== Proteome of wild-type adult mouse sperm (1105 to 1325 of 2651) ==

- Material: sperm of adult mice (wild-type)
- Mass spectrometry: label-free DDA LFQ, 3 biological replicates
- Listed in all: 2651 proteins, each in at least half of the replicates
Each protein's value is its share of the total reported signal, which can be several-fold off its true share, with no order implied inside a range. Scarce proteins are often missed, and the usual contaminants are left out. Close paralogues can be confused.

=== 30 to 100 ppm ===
Symbol,Protein id,Protein name
Abcd3,P55096,ATP-binding cassette sub-family D member 3
Abcg2,Q7TMS5,Broad substrate specificity ATP-binding cassette transporter ABCG2
Acaa2,Q8BWT1,"3-ketoacyl-CoA thiolase, mitochondrial"
Acad8,Q9D7B6,"Isobutyryl-CoA dehydrogenase, mitochondrial"
Acot10,Q32MW3,"Acyl-coenzyme A thioesterase 10, mitochondrial"
Acot2,Q9QYR9,"Acyl-coenzyme A thioesterase 2, mitochondrial"
Acox1,Q9R0H0,Peroxisomal acyl-coenzyme A oxidase 1
Acsl5,Q8JZR0,Long-chain-fatty-acid--CoA ligase 5
Actl7a,Q9QY84,Actin-like protein 7A
Adam7,O35227,Disintegrin and metalloproteinase domain-containing protein 7
Adrm1,Q9JKV1,Proteasomal ubiquitin receptor ADRM1
Afg3l1,Q920A7,Mitochondrial inner membrane m-AAA protease component AFG3L1
Aimp1,P31230,Aminoacyl tRNA synthase complex-interacting multifunctional protein 1
Akr1c13,Q8VC28,Aldo-keto reductase family 1 member C13
Aldh3a2,P47740,Aldehyde dehydrogenase family 3 member A2
Ap1b1,O35643,AP-1 complex subunit beta-1
Ap2b1,Q9DBG3,AP-2 complex subunit beta
Apeh,Q8R146,Acylamino-acid-releasing enzyme
Apoa4,P06728,Apolipoprotein A-IV
Arg2,O08691,"Arginase-2, mitochondrial"
Arih1,Q9Z1K5,E3 ubiquitin-protein ligase ARIH1
Atad3a,Q925I1,ATPase family AAA domain-containing protein 3A
Atp6v1e2,Q9D593,V-type proton ATPase subunit E 2
Atp6v1h,Q8BVE3,V-type proton ATPase subunit H
Banf1,O54962,Barrier-to-autointegration factor
C3,P01027,Complement C3
Capzb,P47757,F-actin-capping protein subunit beta
Chchd2,Q9D1L0,Coiled-coil-helix-coiled-coil-helix domain-containing protein 2
Chchd6,Q91VN4,MICOS complex subunit Mic25
Chit1,Q9D7Q1,Chitotriosidase-1
Cib1,Q9Z0F4,Calcium and integrin-binding protein 1
Ckmt1,P30275,"Creatine kinase U-type, mitochondrial"
Cndp2,Q9D1A2,Cytosolic non-specific dipeptidase
Coasy,Q9DBL7,Bifunctional coenzyme A synthase
Cops2,P61202,COP9 signalosome complex subunit 2
Cops3,O88543,COP9 signalosome complex subunit 3
Cotl1,Q9CQI6,Coactosin-like protein
Cpt1b,Q924X2,"Carnitine O-palmitoyltransferase 1, muscle isoform"
Cryz,P47199,Quinone oxidoreductase
Cylc1,A0A1B0GR13,Cylicin-1
Cyp51a1,Q8K0C4,Lanosterol 14-alpha demethylase
Czib,Q8BHG2,CXXC motif containing zinc binding protein
Dbt,P53395,"Lipoamide acyltransferase component of branched-chain alpha-keto acid dehydrogenase complex, mitochondrial"
Dcakd,Q8BHC4,Dephospho-CoA kinase domain-containing protein
Ddb1,Q3U1J4,DNA damage-binding protein 1
Defb10,Q8R2I8,Beta-defensin 10
Defb15,Q8R2I5,Beta-defensin 15
Defb20,Q30KP3,Beta-defensin 20
Dguok,Q9QX60,"Deoxyguanosine kinase, mitochondrial"
Dhcr7,O88455,7-dehydrocholesterol reductase
Dnajb11,Q99KV1,DnaJ homolog subfamily B member 11
Dnajc3,Q91YW3,DnaJ homolog subfamily C member 3
Dnajc5,P60904,DnaJ homolog subfamily C member 5
Dnal1,Q05A62,Dynein axonemal light chain 1
Dpm3,Q9D1Q4,Dolichol-phosphate mannosyltransferase subunit 3
Dpp4,P28843,Dipeptidyl peptidase 4
Eif3a,P23116,Eukaryotic translation initiation factor 3 subunit A
Ephx1,Q9D379,Epoxide hydrolase 1
Eprs1,Q8CGC7,Bifunctional glutamate/proline--tRNA ligase
Eps15,P42567,Epidermal growth factor receptor substrate 15
Ergic2,Q9CR89,Endoplasmic reticulum-Golgi intermediate compartment protein 2
Fahd1,Q8R0F8,"Oxaloacetate tautomerase FAHD1, mitochondrial"
Fam20b,Q8VCS3,Glycosaminoglycan xylosylkinase
Fam3d,P97805,Protein FAM3D
Fdps,Q920E5,Farnesyl pyrophosphate synthase
Fga,E9PV24,Fibrinogen alpha chain
Fis1,Q9CQ92,Mitochondrial fission 1 protein
Flad1,Q8R123,FAD synthase
Gde1,Q9JL56,Glycerophosphodiester phosphodiesterase 1
Ggct,Q9D7X8,Gamma-glutamylcyclotransferase
Gldc,Q91W43,"Glycine dehydrogenase (decarboxylating), mitochondrial"
Gm1110,F6Y113,Beta-galactosidase
Gm57895,A0A9L6KEB1,"Predicted gene, 57895"
Gnas,Q6R0H7,Guanine nucleotide-binding protein G(s) subunit alpha isoforms XLas
Gng12,Q9DAS9,Guanine nucleotide-binding protein G(I)/G(S)/G(O) subunit gamma-12
Gnpat,P98192,Dihydroxyacetone phosphate acyltransferase
Golgb1,E9PVZ8,Golgin B1
Gstt2,Q61133,Glutathione S-transferase theta-2
Gstt3,Q99L20,Glutathione S-transferase theta-3
Gstt4,Q9D4P7,Glutathione S-transferase theta-4
Gzmn,Q920S1,Granzyme N
H2-K1,P01901,"H-2 class I histocompatibility antigen, K-B alpha chain"
H2-L,P01897,"H-2 class I histocompatibility antigen, L-D alpha chain"
H2az2/H2az1,Q3THW5,Histone H2A.V
Hdac1,O09106,Histone deacetylase 1
Hmgn2,P09602,Non-histone chromosomal protein HMG-17
Hnrnpc,Q9Z204,Heterogeneous nuclear ribonucleoproteins C1/C2
Hnrnpd,Q60668,Heterogeneous nuclear ribonucleoprotein D0
Hnrnpk,P61979,Heterogeneous nuclear ribonucleoprotein K
Hnrnpl,Q8R081,Heterogeneous nuclear ribonucleoprotein L
Hnrnpm,Q9D0E1,Heterogeneous nuclear ribonucleoprotein M
Hnrnpu,Q8VEK3,Heterogeneous nuclear ribonucleoprotein U
Hp1bp3,Q3TEA8,Heterochromatin protein 1-binding protein 3
Hsd17b11,Q9EQ06,Estradiol 17-beta-dehydrogenase 11
Hsdl2,Q2TPA8,Hydroxysteroid dehydrogenase-like protein 2
Hspb9,Q9DAM3,Heat shock protein beta-9
Iba57,Q8CAK1,"Iron-sulfur cluster assembly factor IBA57, mitochondrial"
Ighg2b,P01867,Immunoglobulin heavy constant gamma 2B
Jagn1,Q5XKN4,Protein jagunal homolog 1
Kars1,Q99MN1,Lysine--tRNA ligase
Kyat1,Q8BTY1,Kynurenine--oxoglutarate transaminase 1
Lancl1,O89112,Glutathione S-transferase LANCL1
Lcn2,P11672,Neutrophil gelatinase-associated lipocalin
Lipg,Q9WVG5,Endothelial lipase
Lonp1,Q8CGK3,"Lon protease homolog, mitochondrial"
Lrpprc,Q6PB66,"Leucine-rich PPR motif-containing protein, mitochondrial"
Lrrc57,Q9D1G5,Leucine-rich repeat-containing protein 57
Ly6f,P35460,Lymphocyte antigen 6F
Maoa,Q64133,Amine oxidase [flavin-containing] A
Mccc1,Q99MR8,"Methylcrotonoyl-CoA carboxylase subunit alpha, mitochondrial"
Mesd,Q9ERE7,LRP chaperone MESD
Mgll,O35678,Monoglyceride lipase
Mllt11,P97783,Protein AF1q
Mmut,P16332,"Methylmalonyl-CoA mutase, mitochondrial"
Mroh4,G3X8W1,Maestro heat-like repeat family member 4
Mrpl12,Q9DB15,Large ribosomal subunit protein bL12m
Mtnd5,P03921,NADH-ubiquinone oxidoreductase chain 5
Myl1,P05977,"Myosin light chain 1/3, skeletal muscle isoform"
Myo6,Q64331,Unconventional myosin-VI
Nadk2,Q8C5H8,"NAD kinase 2, mitochondrial"
Ncl,P09405,Nucleolin
Ndufb6,Q3UIU2,NADH dehydrogenase [ubiquinone] 1 beta subcomplex subunit 6
Ndufs4,Q9CXZ1,"NADH dehydrogenase [ubiquinone] iron-sulfur protein 4, mitochondrial"
Nln,Q91YP2,"Neurolysin, mitochondrial"
Nqo2,Q9JI75,Ribosyldihydronicotinamide dehydrogenase [quinone]
Nucb1,Q02819,Nucleobindin-1
Nudt2,P56380,Bis(5'-nucleosyl)-tetraphosphatase [asymmetrical]
Nup93,Q8BJ71,Nuclear pore complex protein Nup93
Odad2,B2RY50,Outer dynein arm-docking complex subunit 2
Opa1,P58281,"Dynamin-like GTPase OPA1, mitochondrial"
Oplah,Q8K010,5-oxoprolinase
Pcca,Q91ZA3,"Propionyl-CoA carboxylase alpha chain, mitochondrial"
Pde8a,O88502,"High affinity cAMP-specific and IBMX-insensitive 3',5'-cyclic phosphodiesterase 8A"
Pdk3,Q922H2,"[Pyruvate dehydrogenase (acetyl-transferring)] kinase isozyme 3, mitochondrial"
Pdp1,Q3UV70,"[Pyruvate dehydrogenase [acetyl-transferring]]-phosphatase 1, mitochondrial"
Pdxdc1,Q99K01,Pyridoxal-dependent decarboxylase domain-containing protein 1
Pdxk,Q8K183,Pyridoxal kinase
Plcz1,Q8K4D7,"1-phosphatidylinositol 4,5-bisphosphate phosphodiesterase zeta-1"
Ppid,Q9CR16,Peptidyl-prolyl cis-trans isomerase D
Ppp3r2,Q63811,Calcineurin subunit B type 2
Ppp5c,Q60676,Serine/threonine-protein phosphatase 5
Prr27,Q3SYJ2,4930432K09Rik protein
Prss40,A6H6T1,Serine protease 40
Prss42,Q8VIF2,Serine protease 42
Prss44,Q402U7,Serine protease 44
Prss45,Q8K4I7,Inactive serine protease 45
Prss55,Q14BX2,Serine protease 55
Pycr2,Q922Q4,Pyrroline-5-carboxylate reductase 2
Pzp,Q61838,Pregnancy zone protein
Rab18,P35293,Ras-related protein Rab-18
Rae1,Q8C570,mRNA export factor
Rbbp7,Q60973,Histone-binding protein RBBP7
Rnase12,Q5GAM8,Probable inactive ribonuclease-like protein 12
Rnaset2b/Rnaset2a,C0HKG6,Ribonuclease T2-B
Rnf126,Q91YL2,E3 ubiquitin-protein ligase RNF126
Rpia,P47968,Ribose-5-phosphate isomerase
Rpl10,Q6ZWV3,Large ribosomal subunit protein uL16
Rpl13a,P19253,Large ribosomal subunit protein uL13
Rpl23,P62830,Large ribosomal subunit protein uL14
Rpl38,Q9JJI8,Large ribosomal subunit protein eL38
Rpl9,P51410,Large ribosomal subunit protein uL6
Rps11,P62281,Small ribosomal subunit protein uS17
Rps14,P62264,Small ribosomal subunit protein uS11
Rps29,P62274,Small ribosomal subunit protein uS14
Rps6,P62754,Small ribosomal subunit protein eS6
Sar1b,Q9CQC9,Small COPII coat GTPase SAR1B
Sars1,P26638,"Serine--tRNA ligase, cytoplasmic"
Satl1,Q9D5N8,Spermidine/spermine N(1)-acetyltransferase-like protein 1
Sco1,Q5SUC9,"Protein SCO1 homolog, mitochondrial"
Sdf2l1,Q9ESP1,Stromal cell-derived factor 2-like protein 1
Sec62,Q8BU14,Translocation protein SEC62
Sfpq,Q8VIJ6,"Splicing factor, proline- and glutamine-rich"
Sfxn1,Q99JR1,Sideroflexin-1
Sh3bgrl,Q9JJU8,Adapter Sh3bgrl
Sigmar1,O55242,Sigma non-opioid intracellular receptor 1
Slc25a13,Q9QXX4,"Electrogenic aspartate/glutamate antiporter SLC25A13, mitochondrial"
Slc35f2,Q7TML3,Solute carrier family 35 member F2
Slc37a4,Q9D1F9,"Solute carrier family 37 (Glucose-6-phosphate transporter), member 4"
Slc3a2,P10852,Amino acid transporter heavy chain SLC3A2
Slc44a5,Q5RJI2,Choline transporter-like protein 5
Slc4a1,P04919,Band 3 anion transport protein
Slc52a3,Q9D6X5,"Solute carrier family 52, riboflavin transporter, member 3"
Spg7,Q3ULF4,Mitochondrial inner membrane m-AAA protease component paraplegin
Spink5,Q148R4,"Serine peptidase inhibitor, Kazal type 5"
Spint3,Q3UW09,"Serine peptidase inhibitor, Kunitz type, 3"
Srpk2,O54781,SRSF protein kinase 2
Srsf2,Q62093,Serine/arginine-rich splicing factor 2
Ssna1,Q9JJ94,Microtubule nucleation factor SSNA1
Ssr3,Q9DCF9,Translocon-associated protein subunit gamma
Stk33,Q924X7,Serine/threonine-protein kinase 33
Stub1,Q9WUD1,E3 ubiquitin-protein ligase CHIP
Stxbp2,Q64324,Syntaxin-binding protein 2
Sugt1,Q9CX34,Protein SGT1 homolog
Surf4,Q64310,Surfeit locus protein 4
Taldo1,Q93092,Transaldolase
Tex48,Q9DA81,Testis expressed 48
Tfam,P40630,"Transcription factor A, mitochondrial"
Timm23,Q9WTQ8,Mitochondrial import inner membrane translocase subunit Tim23
Timm8a1,Q9WVA2,Mitochondrial import inner membrane translocase subunit Tim8 A
Tm9sf4,Q8BH24,Transmembrane 9 superfamily member 4
Tmem109,Q3UBX0,Voltage-gated monoatomic cation channel TMEM109
Tmem30a,Q8VEK0,Cell cycle control protein 50A
Tmprss12,Q3V0Q7,Transmembrane protease serine 12
Tmt1a,Q8C6B0,Methyltransferase like 7A1
Tmx1,Q8VBT0,Thioredoxin-related transmembrane protein 1
Tom1,O88746,Target of Myb1 membrane trafficking protein
Tomm40,Q9QYA2,Mitochondrial import receptor subunit TOM40 homolog
Tor1aip1,Q921T2,Torsin-1A-interacting protein 1
Tpm1,P58771,Tropomyosin alpha-1 chain
Tubb5,P99024,Tubulin beta-5 chain
Ube2n,P61089,Ubiquitin-conjugating enzyme E2 N
Ubtd2,Q6PGH0,Ubiquitin domain-containing protein 2
Ubxn11,Q9D572,UBX domain-containing protein 11
Usp5,P56399,Ubiquitin carboxyl-terminal hydrolase 5
Vamp8,O70404,Vesicle-associated membrane protein 8
Vapb,Q9QY76,Vesicle-associated membrane protein-associated protein B
Vat1,Q62465,Synaptic vesicle membrane protein VAT-1 homolog
Vcl,Q64727,Vinculin
Wdr5,P61965,WD repeat-containing protein 5
Xpnpep1,Q6P1B1,Xaa-Pro aminopeptidase 1
Ywhaq,P68254,14-3-3 protein theta